## Fecal metabolites in DSS-colitic mice given galactooligosaccharides plus Limosilactobacillus reuteri compared with DSS alone

All mice received 3% dextran sulfate sodium (DSS) in their drinking water for one week to induce colitis. One group was also given a synbiotic of galactooligosaccharides, a prebiotic fiber, and Limosilactobacillus reuteri, a probiotic bacterium that can use it as a carbon source. The study proposes that the synbiotic protects the gut by raising production of the odd-chain fatty acid pentadecanoic acid by the commensal Bacteroides acidifaciens. Fecal metabolites were measured with a targeted, derivatization-based liquid chromatography–tandem mass spectrometry panel.

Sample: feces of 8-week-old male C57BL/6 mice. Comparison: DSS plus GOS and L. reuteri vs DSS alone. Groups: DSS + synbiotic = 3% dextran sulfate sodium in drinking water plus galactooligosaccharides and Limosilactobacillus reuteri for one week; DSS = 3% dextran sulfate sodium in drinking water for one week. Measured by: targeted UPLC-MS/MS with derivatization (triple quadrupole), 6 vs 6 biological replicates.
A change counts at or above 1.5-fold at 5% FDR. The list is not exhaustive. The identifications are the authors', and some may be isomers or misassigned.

Of 226 compounds tested, 6 were higher and 10 lower in “DSS + synbiotic” than in “DSS”.

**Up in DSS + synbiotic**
metabolite,fold
FA 15:1,6.9-fold
Isoallolithocholic acid,5.6-fold
Pentadecanoic acid,2.9-fold
FA 13:0,2.8-fold
Undecanoic acid,2.3-fold
Nicotinic acid,2.2-fold

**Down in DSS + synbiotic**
name,fold
CAR 2:0,28-fold
Indolelactic acid,11-fold
Arginine,6.4-fold
Homovanillic acid,4.9-fold
Creatine,4.1-fold
CAR 3:0,4-fold
Hydroxyphenyllactic acid,3.8-fold
4-Hydroxybenzoic acid,3.5-fold
Melibiose,3.2-fold
Citramalic acid,2.8-fold

The synbiotic raises a set of odd-chain fatty acids: pentadecanoic (15:0), pentadecenoic (15:1), tridecanoic (13:0) and undecanoic (11:0) acid. Isoallolithocholic acid rises as well, and these increases largely restore levels seen in mice without colitis. Acetylcarnitine falls most sharply, and the aromatic lactic acids indolelactic and hydroxyphenyllactic acid are also lower. Lactobacilli commonly make these two lactic acids, so their decrease probably reflects broader changes in the microbial community rather than direct output of the added strain.